Arabidopsis thaliana PHB2 (Prohibitin-2, mitochondrial)

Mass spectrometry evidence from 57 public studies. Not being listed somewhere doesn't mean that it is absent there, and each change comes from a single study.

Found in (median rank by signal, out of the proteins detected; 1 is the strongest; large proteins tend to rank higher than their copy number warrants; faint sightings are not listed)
embryo — no. 420 of 1900 (1 study)
root — no. 800 of 5700 (6 studies, 310 to 1000)
cell suspension culture — no. 790 of 4800 (1 study)
seed — no. 1100 of 7800 (1 study)
cultured cells — no. 710 of 3500 (3 studies, 680 to 1200)
rosette — no. 760 of 3800 (3 studies, 580 to 1300)
whole plant — no. 1100 of 4600 (5 studies, 810 to 1500)
seedling — no. 1100 of 3500 (18 studies, middle half 670 to 1500)
shoot — no. 1200 of 4400 (5 studies, 700 to 1900)
leaf — no. 1100 of 2800 (8 studies, middle half 870 to 1200)
seedling (Arabidopsis thaliana with Actinacidiphila cocklensis) — no. 1000 of 2400 (1 study)
seedling (Arabidopsis thaliana with Actinacidiphila bryophytorum) — no. 1100 of 2400 (1 study)
dry seed — no. 1600 of 2800 (1 study)
leaf epidermis (Arabidopsis thaliana with Fusarium graminearum) — no. 1900 of 3600 (1 study)
leaf epidermis — no. 2000 of 3700 (1 study)
mature pollen — no. 2300 of 3700 (1 study)

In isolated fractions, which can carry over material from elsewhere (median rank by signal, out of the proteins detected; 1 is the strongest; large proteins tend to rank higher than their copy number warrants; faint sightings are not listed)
root, plasma membrane — no. 68 of 4800 (1 study)
pollen, mitochondria — no. 100 of 880 (1 study)
chloroplasts — no. 290 of 3700 (1 study)
leaf, membranes — no. 500 of 2600 (1 study)
inflorescence, nuclei-enriched extract — no. 570 of 3200 (1 study)
seed, polysomes — no. 970 of 6400 (1 study)
shoot, thylakoids — no. 720 of 2600 (1 study)

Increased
simultaneous copper and iron deficiency vs control [rosette leaves of hydroponically grown Arabidopsis thaliana Col-0 plants]: 1.6x (n=4)

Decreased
nitrogen starvation vs control with nitrogen, in atg8 nine-gene mutant [Arabidopsis thaliana plants]: 1.6x (n=4)

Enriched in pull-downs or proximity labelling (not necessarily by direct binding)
mRACE pull-down of MTF-labelled mitochondria vs wild-type negative control, root cultures [mRACE affinity purifications from Arabidopsis thaliana root cultures]: 2.4x (n=3)